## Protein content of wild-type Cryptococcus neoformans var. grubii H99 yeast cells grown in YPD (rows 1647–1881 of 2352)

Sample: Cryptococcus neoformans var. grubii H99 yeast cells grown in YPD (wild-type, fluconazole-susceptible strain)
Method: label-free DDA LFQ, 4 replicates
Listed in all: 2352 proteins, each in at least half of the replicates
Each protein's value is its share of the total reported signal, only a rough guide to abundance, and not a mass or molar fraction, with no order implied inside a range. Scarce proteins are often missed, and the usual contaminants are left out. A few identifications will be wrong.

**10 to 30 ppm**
ADK2 (GTP:AMP phosphotransferase, mitochondrial)
AIM41 (Altered inheritance of mitochondria protein 41)
CAS1 (Probable O-acetyltransferase CAS1)
CDA3 (Chitin deacetylase 3)
CNAG_00009 (Calcium-binding protein)
CNAG_00060 (Chaperone regulator)
CNAG_00064 (COPII-coated vesicle protein)
CNAG_00073 (Nuclear mRNA splicing protein)
CNAG_00117 (Delta14-sterol reductase)
CNAG_00182 (Vacuolar protein sorting-associated protein 29)
CNAG_00190 (Uncharacterized protein)
CNAG_00396 (AGC/PKA protein kinase)
CNAG_00427 (Type 2C protein Phosphatase)
CNAG_00465 (Uncharacterized protein)
CNAG_00470 (Charged multivesicular body protein 1)
CNAG_00502 (Large subunit ribosomal protein L35)
CNAG_00508 (Vacuolar protein sorting-associated protein vps17)
CNAG_00513 (Ribosome biogenesis protein NOP53)
CNAG_00522 (C2 domain-containing protein, variant)
CNAG_00551 (Poly(A) polymerase)
CNAG_00563 (Uncharacterized protein)
CNAG_00624 (ER membrane protein complex subunit 2)
CNAG_00634 (Uncharacterized protein)
CNAG_00662 (Carboxymethylenebutenolidase)
CNAG_00696 (Alpha-mannosidase)
CNAG_00708 (Pre-mRNA-splicing factor SLT11)
CNAG_00711 (NTP_transf_9 domain-containing protein)
CNAG_00718 (Chromatin assembly factor 1 subunit B)
CNAG_00720 (DNA repair protein RAD51 homolog)
CNAG_00722 (Large subunit ribosomal protein L27)
CNAG_00770 (DNA mismatch repair protein MSH2)
CNAG_00775 (U3 small nucleolar RNA-associated protein 15)
CNAG_00852 (Phosphatidate cytidylyltransferase)
CNAG_00866 (Transketolase)
CNAG_00888 (Calcineurin subunit B)
CNAG_00897 (Glucosidase)
CNAG_00940 (Exosome complex exonuclease DIS3/RRP44)
CNAG_00961 (Outer spore wall protein RRT8)
CNAG_00966 (Aromatic-L-amino-acid decarboxylase)
CNAG_00972 (PP28 domain-containing protein)
CNAG_00989 (Ubiquitin carboxyl-terminal hydrolase)
CNAG_01043 (MARVEL domain-containing protein)
CNAG_01047 (CND01770-like protein)
CNAG_01050 (Hexosyltransferase)
CNAG_01173 (Uncharacterized protein)
CNAG_01201 (CBFD_NFYB_HMF domain-containing protein)
CNAG_01213 (Uncharacterized protein)
CNAG_01229 (L-mandelate dehydrogenase)
CNAG_01241 (Enzyme regulator)
CNAG_01257 (Aldo-keto reductase)
CNAG_01315 (Protein transporter)
CNAG_01317 (BHLH domain-containing protein)
CNAG_01330 (Nuclear pore complex protein Nup88)
CNAG_01354 (MFS domain-containing protein)
CNAG_01363 (GPN-loop GTPase)
CNAG_01438 (Transcription factor)
CNAG_01471 (Mitochondrial protein)
CNAG_01478 (Monooxygenase)
CNAG_01510 (Nucleoporin POM152)
CNAG_01520 (Histone-arginine methyltransferase CARM1)
CNAG_01540 (Dehydrogenase)
CNAG_01552 (Blocked early in transport 1)
CNAG_01585 (Uncharacterized protein)
CNAG_01590 (Large subunit ribosomal protein L32)
CNAG_01614 (U4/U6.U5 tri-snRNP-associated protein 2)
CNAG_01623 (tRNA pseudouridine(55) synthase)
CNAG_01660 (Translation initiation factor eIF-2B subunit alpha)
CNAG_01701 (Integral membrane protein)
CNAG_01755 (Nucleolar protein 9)
CNAG_01800 (Uncharacterized protein)
CNAG_01817 (Signal recognition particle receptor subunit alpha)
CNAG_01861 (26S proteasome non-ATPase regulatory subunit 10)
CNAG_01915 (Ribonucleoside-diphosphate reductase subunit M2)
CNAG_01916 (DNA mismatch repair protein)
CNAG_02036 (TPT domain-containing protein)
CNAG_02038 (J domain-containing protein)
CNAG_02054 (N-acetyltransferase domain-containing protein)
CNAG_02072 (Uncharacterized protein)
CNAG_02086 (Acyl-CoA-dependent ceramide synthase)
CNAG_02131 (Iron-sulfur cluster assembly protein)
CNAG_02180 (Phosphate transporter)
CNAG_02201 (WH2 domain-containing protein)
CNAG_02223 (Sortilin)
CNAG_02280 (PRKR-interacting protein 1)
CNAG_02308 (DUF3074 domain-containing protein)
CNAG_02317 (Protein arginine N-methyltransferase 3)
CNAG_02360 (WW domain-containing protein)
CNAG_02376 (Uncharacterized protein)
CNAG_02496 (DSBA domain-containing protein)
CNAG_02520 (DNA-directed RNA polymerase III subunit RPC4)
CNAG_02529 (N-terminal Ras-GEF domain-containing protein)
CNAG_02530 (Fip1 domain-containing protein)
CNAG_02547 (Nuclear pore complex protein Nup205)
CNAG_02709 (Small subunit ribosomal protein S19)
CNAG_02718 (NAD binding dehydrogenase)
CNAG_02739 (Zn(2)-C6 fungal-type domain-containing protein)
CNAG_02745 (RNase III domain-containing protein)
CNAG_02760 (GRIP domain-containing protein)
CNAG_02783 (HIG1 domain-containing protein)
CNAG_02786 (Dihydropteroate synthase)
CNAG_02798 (HAD-like protein)
CNAG_02845 (Lactamase_B domain-containing protein)
CNAG_02852 (4-aminobutyrate transaminase)
CNAG_02854 (Peroxiredoxin Q/BCP)
CNAG_02881 (Cytidine deaminase)
CNAG_02886 (Proteasome subunit beta)
CNAG_02895 (Dynamin GTPase)
CNAG_02906 (Ubiquitin-conjugating enzyme (Huntingtin interacting protein 2))
CNAG_02962 (CMGC/DYRK/PRP4 protein kinase)
CNAG_03016 (Chaperone regulator, variant)
CNAG_03019 (Long-chain acyl-CoA synthetase)
CNAG_03055 (Bud site selection protein 20)
CNAG_03061 (Multiple drug resistance protein)
CNAG_03100 (Cytoplasmic protein)
CNAG_03127 (Small subunit ribosomal protein S23)
CNAG_03220 (Uncharacterized protein)
CNAG_03291 (GRASP55_65 domain-containing protein)
CNAG_03325 (ChAPs family protein)
CNAG_03357 (Uncharacterized protein)
CNAG_03364 (NADH dehydrogenase [ubiquinone] 1 alpha subcomplex subunit)
CNAG_03456 (RWD domain-containing protein)
CNAG_03623 (Malonic semialdehyde reductase)
CNAG_03628 (Vacuolar protein sorting-associated protein 45)
CNAG_03631 (Integral membrane protein)
CNAG_03644 (CAP64 gene product-related)
CNAG_03646 (1-(5-phosphoribosyl)-5-[(5-phosphoribosylamino)methylideneamino] imidazole-4-carboxamide isomerase)
CNAG_03647 (Uncharacterized protein)
CNAG_03653 (Uncharacterized protein)
CNAG_03702 (Tubulin-folding cofactor B)
CNAG_03730 (DNA-directed RNA polymerase II subunit RPB11)
CNAG_03815 (Uncharacterized protein)
CNAG_03839 (CCR4-NOT transcription complex subunit 4, variant 1)
CNAG_03871 (Phosphotyrosine protein phosphatase)
CNAG_03921 (Uncharacterized protein)
CNAG_04022 (Translation initiation factor)
CNAG_04069 (U4/U6 small nuclear ribonucleoprotein PRP31)
CNAG_04072 (60S ribosome subunit biogenesis protein NIP7)
CNAG_04078 (Oligosaccharyltransferase complex subunit gamma)
CNAG_04081 (Uncharacterized protein)
CNAG_04111 (Lectin, mannose-binding 2)
CNAG_04130 (Zn(2)-C6 fungal-type domain-containing protein)
CNAG_04147 (ATP-dependent rRNA helicase RRP3)
CNAG_04182 (Uncharacterized protein)
CNAG_04244 (Major facilitator superfamily (MFS) profile domain-containing protein)
CNAG_04248 (Ubiquitin thioesterase OTUB1)
CNAG_04368 (CD2 antigen cytoplasmic tail-binding protein 2)
CNAG_04376 (Protein KRI1)
CNAG_04395 (Protein BFR2)
CNAG_04513 (DNA-directed RNA polymerase subunit beta)
CNAG_04541 (Cleavage stimulation factor subunit 2)
CNAG_04607 (t-SNARE coiled-coil homology domain-containing protein)
CNAG_04611 (Ubiquitin-conjugating enzyme E2 H)
CNAG_04648 (Sister chromatid cohesion protein PDS5)
CNAG_04662 (Chromosome transmission fidelity protein 4)
CNAG_04680 (Uncharacterized protein)
CNAG_04739 (Cytochrome c oxidase assembly protein COX19)
CNAG_04805 (Peptidyl-prolyl isomerase CWC27)
CNAG_04822 (Deoxyhypusine synthase)
CNAG_04838 (FHA domain-containing protein)
CNAG_04862 (Glutamate synthase (NADPH/NADH))
CNAG_04864 (Iron regulator 1)
CNAG_04875 (Uncharacterized protein)
CNAG_04899 (Cytoplasmic protein)
CNAG_04958 (Ubiquitin fusion degradation protein 1)
CNAG_04986 (Prefoldin subunit 1)
CNAG_04989 (Protein FRG1)
CNAG_05101 (U3 small nucleolar RNA-associated protein 12)
CNAG_05103 (Transcription initiation factor TFIIF subunit beta)
CNAG_05110 (Small subunit ribosomal protein S13)
CNAG_05135 (Ca2-transporting ATPase)
CNAG_05150 (ATP-binding cassette transporter)
CNAG_05223 (TPR_REGION domain-containing protein)
CNAG_05234 (Mitochondrial import inner membrane translocase subunit TIM54)
CNAG_05250 (Telomere maintenance protein)
CNAG_05307 (Beta-catenin-like protein 1)
CNAG_05360 (ATP-dependent RNA helicase MAK5)
CNAG_05415 (Uncharacterized protein)
CNAG_05428 (Transcription initiation factor TFIID subunit 5)
CNAG_05457 (Pentatricopeptide repeat protein)
CNAG_05485 (tRNA (Adenine-N(1)-)-methyltransferase catalytic subunit TRM61)
CNAG_05507 (Small subunit ribosomal protein S8)
CNAG_05533 (CUE domain-containing protein)
CNAG_05570 (Ubiquitin-like domain-containing protein)
CNAG_05578 (Complex I-B15)
CNAG_05614 (YbgI/family dinuclear metal center protein)
CNAG_05635 (Large subunit ribosomal protein L19)
CNAG_05647 (Uncharacterized protein)
CNAG_05664 (Branched-chain-amino-acid transaminase)
CNAG_05686 (Uncharacterized protein)
CNAG_05689 (Pre-mRNA-splicing factor SPF27)
CNAG_05713 (Elongator complex protein 1)
CNAG_05721 (Multifunctional beta-oxidation protein)
CNAG_05755 (Protein MAK16)
CNAG_05794 (Mps1 binder)
CNAG_05804 (Nuclear pore complex protein Nup188)
CNAG_05875 (Cytochrome c heme lyase)
CNAG_05895 (Protein CFT1)
CNAG_05913 (Alpha-glucosidase)
CNAG_05926 (U2 small nuclear ribonucleoprotein A)
CNAG_06024 (Peroxin-14)
CNAG_06224 (Nuclear movement protein nudC)
CNAG_06315 (Protein CWC15)
CNAG_06426 (U6 snRNA-associated Sm-like protein LSm6)
CNAG_06534 (3-hydroxy-3-methylglutaryl coenzyme A reductase)
CNAG_06548 (Endoplasmic reticulum protein)
CNAG_06592 (Ubiquitin-conjugating enzyme E2 G1)
CNAG_06602 (Cysteine-type peptidase)
CNAG_06607 (DNA polymerase)
CNAG_06613 (Endoplasmic reticulum protein)
CNAG_06640 (Carboxypeptidase)
CNAG_06642 (Serine/threonine-protein kinase TOR)
CNAG_06748 (U3 small nucleolar RNA-associated protein 7)
CNAG_06798 (U3 small nucleolar RNA-associated protein 18)
CNAG_06834 (Dolichyl-phosphate-mannose-protein mannosyltransferase)
CNAG_06866 (Uncharacterized protein)
CNAG_07341 (Peroxisomal biogenesis factor 11)
CNAG_07349 (AB hydrolase-1 domain-containing protein)
CNAG_07353 (26S proteasome non-ATPase regulatory subunit 9)
CNAG_07409 (DNA-directed RNA polymerase)
CNAG_07418 (Defective in cullin neddylation protein)
CNAG_07506 (Transcriptional repressor NF-X1)
CNAG_07524 (AMP deaminase)
CNAG_07547 (Phosphoglycerate mutase)
CNAG_07576 (Uncharacterized protein)
CNAG_07607 (Chaperone regulator)
CNAG_07741 (Cytoplasmic protein)
CNAG_07765 (Pyrid_ox_like domain-containing protein)
CNAG_07794 (YMC020W-like alpha/beta hydrolase domain-containing protein)
CNAG_07862 (Fumarate reductase)
COQ3 (Ubiquinone biosynthesis O-methyltransferase, mitochondrial)
LIA1 (Deoxyhypusine hydroxylase)
MDR1 (ABC multidrug transporter MDR1)
NBP35 (Cytosolic Fe-S cluster assembly factor NBP35)
SEY1 (Protein SEY1)
TRM5 (tRNA (guanine(37)-N1)-methyltransferase)